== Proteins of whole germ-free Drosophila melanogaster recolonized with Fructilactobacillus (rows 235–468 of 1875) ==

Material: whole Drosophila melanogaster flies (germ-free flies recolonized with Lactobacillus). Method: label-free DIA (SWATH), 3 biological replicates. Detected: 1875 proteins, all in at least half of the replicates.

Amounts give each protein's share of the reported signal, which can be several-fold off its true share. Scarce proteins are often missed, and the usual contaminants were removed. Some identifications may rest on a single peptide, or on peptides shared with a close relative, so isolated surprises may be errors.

235. 14-3-3 protein zeta (14-3-3zeta) [P29310] [660 ppm]
236. Uncharacterized protein CG45076 (CG45076/fau) [C0HK92] [660 ppm]
237. MICOS complex subunit Mic60 (Mitofilin) [P91928] [650 ppm]
238. GEO11443p1 (UQCR-6.4) [Q500Y7] [650 ppm]
239. Aldose 1-epimerase (CG12562) [Q9VP02] [650 ppm]
240. Nervana 3, isoform E (nrv3) [M9PDX8] [630 ppm]
241. Histone H2A.v (His2Av) [P08985] [630 ppm]
242. Citrate hydro-lyase (Irp-1B) [Q9VGZ3] [630 ppm]
243. Acetyl-CoA carboxylase (ACC) [A1Z784] [620 ppm]
244. Coatomer subunit alpha (alphaCOP) [Q9W0B8] [620 ppm]
245. Receptor expression-enhancing protein (ReepB) [A1Z9M2] [620 ppm]
246. GEO07291p1 (Obp99c) [Q9VAI9] [610 ppm]
247. Large ribosomal subunit protein eL31 (RpL31) [Q9V597] [610 ppm]
248. Odorant-binding protein 56g (Obp56g) [A1ZBQ4] [610 ppm]
249. Small ribosomal subunit protein eS6 (RpS6) [P29327] [600 ppm]
250. Heat shock protein 26 (Hsp26) [P02517] [600 ppm]
251. Complex I-B17 (ND-B17) [Q9V3W2] [590 ppm]
252. Succinate--CoA ligase (ScsbetaA) [Q95U38] [580 ppm]
253. Post-proline cleaving enzyme (Dmel\CG5355) [Q9VKW5] [580 ppm]
254. Bent, isoform F (bt) [D1YSG0] [580 ppm]
255. Nucleolar complex protein 3 (Noc3) [Q9VI82] [580 ppm]
256. Actin-42A (Act42A/Act5C) [P02572] [580 ppm]
257. RH59310p (spidey) [Q9W3N1] [570 ppm]
258. HL08109p (Acaa) [Q9VL70] [560 ppm]
259. Elongation factor Tu (mEFTu1) [A1Z9E3] [560 ppm]
260. Glycogen [starch] synthase (Glys) [Q9VFC8] [550 ppm]
261. Endoplasmic reticulum transmembrane protein (Dmel\CG13887) [Q9W0M4] [550 ppm]
262. Peptidase A1 domain-containing protein (cathD) [Q7K485] [550 ppm]
263. 4-alpha-glucanotransferase (BEST:GH22856) [Q9W2H8] [550 ppm]
264. SERPIN domain-containing protein (Spn38F) [Q9VII7] [540 ppm]
265. Large ribosomal subunit protein uL5 (RpL11) [P46222] [540 ppm]
266. EG:BACR7A4.14 protein (EG:BACR7A4.14) [Q9U1L2] [530 ppm]
267. Cytochrome b5 heme-binding domain-containing protein (MSBP) [Q9VXM4] [530 ppm]
268. Accessory gland-specific peptide 57Da (Mst57Da) [Q9VBL6] [530 ppm]
269. Phosrestin-1 (Arr2) [P19107] [530 ppm]
270. Peptidyl-prolyl cis-trans isomerase (Dmel\CG2852) [Q9W227] [520 ppm]
271. Phosphotransferase (Hex-C) [Q7JYW9] [520 ppm]
272. RutC family protein UK114 (UK114) [Q9V3W0] [520 ppm]
273. 60S ribosomal protein L6 (RpL6) [Q9V9W3] [520 ppm]
274. Abhydro_lipase domain-containing protein (CG17093) [Q9VKT1] [520 ppm]
275. Trifunctional purine biosynthetic protein adenosine-3 (Gart) [P00967] [510 ppm]
276. MFS domain-containing protein (mrva) [Q9VS47] [510 ppm]
277. Levy, isoform A (levy) [Q9W1N3] [500 ppm]
278. GMC_OxRdtase_N domain-containing protein (Dmel\CG9512) [Q9VY05] [500 ppm]
279. Complex I-SGDH (ND-SGDH) [Q9VTU2] [500 ppm]
280. Eukaryotic initiation factor 4A (eIF4A) [Q02748] [500 ppm]
281. Endophilin-A (Amph) [Q7KLE5] [500 ppm]
282. Proteasome subunit beta (Prosbeta2) [Q9VUJ1] [490 ppm]
283. Uncharacterized protein, isoform B (Dmel\CG1648) [A1Z7Z4] [490 ppm]
284. Lethal (2) 01289, isoform F (l(2)01289) [E1JGY6] [490 ppm]
285. Large ribosomal subunit protein uL4 (RpL4) [P09180] [490 ppm]
286. RE74917p (tobi) [Q9VBR6] [480 ppm]
287. V-type proton ATPase catalytic subunit A isoform 2 (Vha68-2) [Q27331] [480 ppm]
288. Small ribosomal subunit protein uS15 (RpS13) [Q03334] [480 ppm]
289. Heat shock protein 83 (Gp93) [Q9VAY2] [480 ppm]
290. Titin (sls) [Q9I7U4] [480 ppm]
291. SERPIN domain-containing protein (Spn77Bc) [Q9VPH9] [480 ppm]
292. MIP29410p1 (CG43101-RA) [F0JAR5] [480 ppm]
293. MICOS complex subunit MIC10 (RH61753p) [Q8SY69] [470 ppm]
294. Probable elongation factor 1-delta (eEF1delta) [Q9VL18] [470 ppm]
295. V-type proton ATPase subunit B (Vha55) [P31409] [470 ppm]
296. UDP-glucuronosyltransferase (Ugt36D1) [Q9VJ46] [470 ppm]
297. Guanine nucleotide-binding protein subunit beta-2 (Gbeta76C) [P29829] [470 ppm]
298. Peptidase S1 domain-containing protein (anon-SAGE:Wang-110) [Q9VQA3] [470 ppm]
299. Transgelin (Chd64) [Q9VZI1] [470 ppm]
300. Cathepsin L1 (CtsL1) [Q95029] [470 ppm]
301. Small ribosomal subunit protein uS3 (RpS3) [Q06559] [460 ppm]
302. Limpet, isoform K (Lmpt) [Q7KUQ6] [460 ppm]
303. Cytochrome b-c1 complex subunit 6 (UQCR-11) [A8Y535] [460 ppm]
304. Cytochrome c oxidase subunit 7A, mitochondrial (COX7A) [Q9VHS2] [450 ppm]
305. Serine protease 1 (Jon99Cii/Jon99Ciii) [C0HKF7] [450 ppm]
306. Succinate dehydrogenase [ubiquinone] iron-sulfur subunit, mitochondrial (SdhB) [P21914] [450 ppm]
307. Small ribosomal subunit protein uS12 (RpS23) [Q8T3U2] [450 ppm]
308. Large ribosomal subunit protein eL22 (RpL22) [P50887] [450 ppm]
309. V-type proton ATPase subunit a (Vha100-2) [Q9VE75] [440 ppm]
310. Proteasome subunit alpha type-4 (Prosalpha3) [P18053] [440 ppm]
311. AB hydrolase-1 domain-containing protein (Dmel\CG17097) [E2QCS7] [440 ppm]
312. Uridine phosphorylase (Dmel\CG3788) [Q8T8S2] [430 ppm]
313. GEO07854p1 (TpnC25D) [Q9VMT2] [430 ppm]
314. PDZ and LIM domain protein Zasp (Zasp52) [A1ZA47] [430 ppm]
315. Glycerol-3-phosphate dehydrogenase (Gpo1) [Q7K569] [430 ppm]
316. NADH dehydrogenase [ubiquinone] 1 beta subcomplex subunit 8, mitochondrial (ND-ASHI) [Q9W3X7] [430 ppm]
317. V-type proton ATPase subunit F 1 (Vha14-1) [Q24583] [430 ppm]
318. Thioredoxin-2 (Trx2) [Q9V429] [420 ppm]
319. Succinate-semialdehyde dehydrogenase (Ssadh) [Q9VBP6] [420 ppm]
320. ATP-dependent 6-phosphofructokinase (Pfk) [P52034] [420 ppm]
321. 60 kDa heat shock protein homolog 2, mitochondrial (Hsp60C) [Q9VMN5] [420 ppm]
322. CG6459 protein (P32) [Q7JXC4] [420 ppm]
323. DUF753 domain-containing protein (CG15347-RB) [F0JAP7] [410 ppm]
324. Heat shock protein 60A (Hsp60A) [O02649] [410 ppm]
325. Heat shock 70 kDa protein cognate 5 (Hsc70-5) [P29845] [410 ppm]
326. PRA1 family protein (Jwa) [Q9VJ59] [410 ppm]
327. M20_dimer domain-containing protein (Cndp2) [Q8MT58] [410 ppm]
328. Rab GDP dissociation inhibitor (Gdi) [Q9VLB7] [400 ppm]
329. Large ribosomal subunit protein eL28 (RpL28) [Q9VZS5] [400 ppm]
330. Polyadenylate-binding protein (pAbp) [P21187] [400 ppm]
331. Protein disulfide-isomerase A6 homolog (CaBP1) [Q9V438] [400 ppm]
332. NADH dehydrogenase [ubiquinone] iron-sulfur protein 4, mitochondrial (ND-18) [Q9VWI0] [400 ppm]
333. Protein krasavietz (kra) [Q9VNE2] [400 ppm]
334. Tetraspanin (Tsp42Ee) [Q7KJ73] [400 ppm]
335. Lipase domain-containing protein (CG31684) [Q4V566] [400 ppm]
336. Krueppel homolog 2 (Kr-h2) [Q9V447] [400 ppm]
337. Large ribosomal subunit protein uL30 (RpL7) [P32100] [400 ppm]
338. Uncharacterized protein, isoform H (CG17926) [M9NFP8] [400 ppm]
339. NADH dehydrogenase (Ubiquinone) 24 kDa subunit, isoform A (ND-24) [Q9VX36] [400 ppm]
340. Succinate--CoA ligase [ADP/GDP-forming] subunit alpha, mitochondrial (Scsalpha1) [Q94522] [390 ppm]
341. RE03883p (Dmel\CG13321) [Q7JZZ3] [390 ppm]
342. Very long-chain specific acyl-CoA dehydrogenase, mitochondrial (cg7461) [A1ZBJ2] [390 ppm]
343. Multifunctional fusion protein (P5CDh1) [Q9VNX4] [390 ppm]
344. Superoxide dismutase [Mn], mitochondrial (Sod2) [Q00637] [390 ppm]
345. Epoxide hydrolase (Jheh1) [Q7JRC3] [390 ppm]
346. Prohibitin (Phb2) [A8DYI6] [380 ppm]
347. NADH dehydrogenase (Ubiquinone) 13 kDa B subunit (ND-13B) [Q9VTB4] [380 ppm]
348. Small ribosomal subunit protein uS9 (RpS16) [Q9W237] [380 ppm]
349. Acyl-CoA-binding protein homolog (Acbp2) [P42281] [380 ppm]
350. NADH dehydrogenase [ubiquinone] iron-sulfur protein 3, mitochondrial (ND-30) [Q9VZU4] [380 ppm]
351. Malic enzyme (Men-b) [E1JIZ4] [370 ppm]
352. Protein bangles and beads (bnb) [P29746] [370 ppm]
353. Large ribosomal subunit protein eL20 (RpL18A) [P41093] [370 ppm]
354. Clathrin light chain (Clc) [Q9VWA1] [370 ppm]
355. Calreticulin (Calr) [P29413] [360 ppm]
356. Neb-cGP, isoform A (Neb-cGP) [Q9W2U8] [360 ppm]
357. Large ribosomal subunit protein uL18 (RpL5) [Q9W5R8] [360 ppm]
358. V-type proton ATPase subunit a (Vha100-4) [Q9VE77] [360 ppm]
359. 40S ribosomal protein S15 (RpS15) [Q7JZW2] [360 ppm]
360. M20_dimer domain-containing protein (Dmel\CG6726) [Q9VCR2] [360 ppm]
361. Small ribosomal subunit protein eS7 (RpS7) [Q9VA91] [350 ppm]
362. GEO11741p1 (Sfp79B) [B4ZJA5] [350 ppm]
363. Calcium-transporting ATPase (PMCA) [Q59DP9] [350 ppm]
364. LD44914p (Dmel\CG1635) [Q95TK5] [350 ppm]
365. Small ribosomal subunit protein eS1 (RpS3A) [P55830] [350 ppm]
366. Small ribosomal subunit protein eS28 (RpS28b) [Q9W334] [350 ppm]
367. Cytochrome b-c1 complex subunit 9 (ox) [Q9XY35] [350 ppm]
368. Small ribosomal subunit protein eS4 (RpS4) [P41042] [350 ppm]
369. Chitinase-like protein Idgf2 (Idgf2) [Q9V3D4] [340 ppm]
370. Coatomer subunit beta (betaCOP) [P45437] [340 ppm]
371. Inorganic pyrophosphatase (Nurf-38) [O77460] [340 ppm]
372. Basigin, isoform G (Bsg) [Q7KTJ7] [340 ppm]
373. Fatty acyl-CoA reductase (CG32919) [Q9VG87] [340 ppm]
374. Dipeptidyl peptidase 3 (DppIII) [Q9VHR8] [340 ppm]
375. Calcium-binding protein (Scp2) [O16158] [340 ppm]
376. EG:25E8.1 protein (GRP170) [O46067] [340 ppm]
377. Probable elongation factor 1-beta (eEF1beta) [O96827] [340 ppm]
378. Ras-related protein Rab5 (Rab5) [Q9V3I2] [340 ppm]
379. Glyoxylate reductase/hydroxypyruvate reductase (Dmel\CG9331) [Q8SZU0] [330 ppm]
380. Mitochondrial-processing peptidase subunit alpha (Mppa) [Q7K3W2] [330 ppm]
381. Delta-1-pyrroline-5-carboxylate synthase (P5CS) [Q9VNW6] [330 ppm]
382. PDZ domain-containing protein (Zasp66) [Q8IQB4] [330 ppm]
383. Uncharacterized protein, isoform C (Dmel\CG30122) [E1JGL8] [330 ppm]
384. FA_desaturase domain-containing protein (Desat1) [Q7K4Y0] [330 ppm]
385. EG:BACR37P7.8 protein (EG:BACR37P7.8) [Q9W5G7] [330 ppm]
386. Protein Obscurin (Obsc) [A8DYP0] [330 ppm]
387. 60S ribosomal protein L12 (RpL12) [Q9W1B9] [330 ppm]
388. Small ribosomal subunit protein eS8 (RpS8) [Q8MLY8] [330 ppm]
389. Amino acid transporter (Eaat1) [A0A6H2EJK0] [330 ppm]
390. GH20802p (Dmel\CG2233) [Q9W3L4] [330 ppm]
391. Alpha-mannosidase (LManVI) [Q9VLH9] [320 ppm]
392. IP17351p (RpL36A) [Q9VLT7] [320 ppm]
393. Complex I-B12 (ND-B12) [Q9W2E8] [320 ppm]
394. 26S proteasome non-ATPase regulatory subunit 6 (Rpn7) [Q9V3G7] [320 ppm]
395. Proteasome subunit alpha type-1 (Prosalpha6) [P12881] [320 ppm]
396. Proline dehydrogenase 1, mitochondrial (slgA) [Q04499] [320 ppm]
397. Imaginal disk growth factor 6 (Idgf6) [Q23997] [320 ppm]
398. Signal sequence receptor subunit gamma (CK01296) [Q9VL69] [320 ppm]
399. Ras-like GTP-binding protein Rho1 (Rho1) [P48148] [320 ppm]
400. Thioredoxin reductase 1, mitochondrial (Trxr1) [P91938] [320 ppm]
401. Amidophosphoribosyltransferase (Prat2) [Q967S0] [320 ppm]
402. 10 kDa heat shock protein, mitochondrial (anon-WO0140519.48) [Q9VFN5] [310 ppm]
403. Glucose-6-phosphate 1-dehydrogenase (G6pd) [P12646] [310 ppm]
404. Dynamin-1-like protein (Drp1) [Q9VQE0] [310 ppm]
405. Proteasome subunit beta (Prosbeta5) [Q7K148] [310 ppm]
406. Serine/threonine-protein phosphatase 2B catalytic subunit 3 (CanA-14F) [Q9VXF1] [310 ppm]
407. Protein 4.1 homolog (cora) [Q9V8R9] [310 ppm]
408. Sodium/potassium-transporting ATPase subunit beta-2 (nrv2) [Q24048] [310 ppm]
409. Uncharacterized protein, isoform A (Dmel\CG17127) [Q9VKQ2] [310 ppm]
410. Large ribosomal subunit protein uL13 (RpL13A) [Q9VNE9] [310 ppm]
411. AT13886p (Dmel\CG30376) [Q7JQU6] [300 ppm]
412. V-type proton ATPase subunit H (VhaSFD) [Q9V3J1] [300 ppm]
413. Small ribosomal subunit protein uS10 (RpS20) [P55828] [300 ppm]
414. Lamin Dm0 (Lam) [P08928] [300 ppm]
415. DUF1907 domain-containing protein (CT9987) [Q9W0J9] [300 ppm]
416. Aluminum tubes, isoform G (alt) [Q960Y8] [300 ppm]
417. Muscle LIM protein Mlp84B (Mlp84B) [Q24400] [300 ppm]
418. General odorant-binding protein 19d (Obp19d) [P54192] [300 ppm]
419. Thioredoxin domain-containing protein (Dmel\CG8993) [Q9W022] [290 ppm]
420. Fat body protein 2 (Pdh) [Q9VV42] [290 ppm]
421. Phosphoserine aminotransferase (Psat) [Q9VAN0] [290 ppm]
422. Spectrin alpha chain (alpha-Spec) [P13395] [290 ppm]
423. Large ribosomal subunit protein eL14 (RpL14) [P55841] [290 ppm]
424. FGGY carbohydrate kinase domain-containing protein (Dmel\CG11594) [Q9VZJ8] [290 ppm]
425. TPR_REGION domain-containing protein (Cdc16) [Q9VCN6] [290 ppm]
426. Transitional endoplasmic reticulum ATPase TER94 (TER94) [Q7KN62] [290 ppm]
427. SCP domain-containing protein (scpr-C) [Q8T3W8] [290 ppm]
428. CHK domain-containing protein (Dmel\CG9498) [Q9VMF0] [290 ppm]
429. BcDNA.GH11112 (anon-62BCb) [Q9Y107] [290 ppm]
430. Very-long-chain enoyl-CoA reductase (Sc2) [Q9VZL3] [280 ppm]
431. LP12095p (Pebp1) [Q9VD01] [280 ppm]
432. C-1-tetrahydrofolate synthase, cytoplasmic (pug) [O96553] [280 ppm]
433. cAMP-dependent protein kinase catalytic subunit 1 (Pka-C1) [P12370] [280 ppm]
434. PPM-type phosphatase domain-containing protein (Ppm1) [Q9W0Q0] [280 ppm]
435. Calnexin 99A, isoform A (Cnx99A) [Q9VAL7] [280 ppm]
436. Lethal(2) giant larvae protein (l(2)gl) [P08111] [280 ppm]
437. GH11113p (Galk) [Q95U34] [280 ppm]
438. Small ribosomal subunit protein eS12 (RpS12) [P80455] [280 ppm]
439. Glutathione S transferase E12, isoform A (GstE12) [Q9XYZ9] [270 ppm]
440. BPTI/Kunitz inhibitor domain-containing protein (IM33) [Q9VQT8] [270 ppm]
441. Ubiquitin-activating enzyme E1 (Uba1) [Q8T0L3] [270 ppm]
442. Cytochrome c oxidase subunit 7A-like 2, isoform A (COX7AL2) [Q6IHY5] [270 ppm]
443. acetyl-CoA C-acyltransferase (Mtpbeta) [Q9W1H8] [270 ppm]
444. Alcohol dehydrogenase class-3 (Fdh) [P46415] [270 ppm]
445. 4HBT domain-containing protein (Dmel\CG16986) [Q9VZZ5] [270 ppm]
446. Innexin inx2 (Inx2) [Q9V427] [270 ppm]
447. Translationally-controlled tumor protein homolog (Tctp) [Q9VGS2] [270 ppm]
448. Laminin subunit gamma-1 (LanB2) [P15215] [270 ppm]
449. FAD-binding PCMH-type domain-containing protein (D2hgdh) [Q7K511] [270 ppm]
450. Farnesoic acid O-methyl transferase domain-containing protein (Dmel\CG10527) [Q9W2M4] [270 ppm]
451. Glutactin (Glt) [P33438] [270 ppm]
452. BG642312, isoform A (BG642312) [Q0E8H8] [270 ppm]
453. Dolichyl-diphosphooligosaccharide--protein glycosyltransferase subunit 1 (CG5364) [Q76NQ0] [270 ppm]
454. 5-formyltetrahydrofolate cyclo-ligase (Mthfs) [Q8MLS1] [270 ppm]
455. Small ribosomal subunit protein uS2 (sta) [P38979] [260 ppm]
456. Endosulfine, isoform A (endos) [Q9VUB8] [260 ppm]
457. Phosphatidylserine decarboxylase proenzyme, mitochondrial (Pisd) [Q9VCE0] [260 ppm]
458. LD30155p (lost) [Q9VN21] [260 ppm]
459. Short/branched chain specific acyl-CoA dehydrogenase, mitochondrial (GH07925p) [Q9VVU1] [260 ppm]
460. Histone H4 (His4) [P84040] [260 ppm]
461. Ductus ejaculatorius peptide 99B (Dup99B) [P81160] [260 ppm]
462. Cytosolic Prostaglandin E synthase (cPges) [Q9VH95] [260 ppm]
463. Glycine cleavage system P protein (Dmel\CG3999) [Q9VH09] [250 ppm]
464. Small ribosomal subunit protein eS19A (RpS19a) [P39018] [250 ppm]
465. Mitochondrial proton/calcium exchanger protein (Letm1) [P91927] [250 ppm]
466. Adult cuticle protein 65Aa (Acp65Aa) [P91941] [250 ppm]
467. Laminin subunit alpha (LanA) [Q00174] [250 ppm]
468. Sodium/potassium-transporting ATPase subunit beta-1 (nrv1) [Q24046] [250 ppm]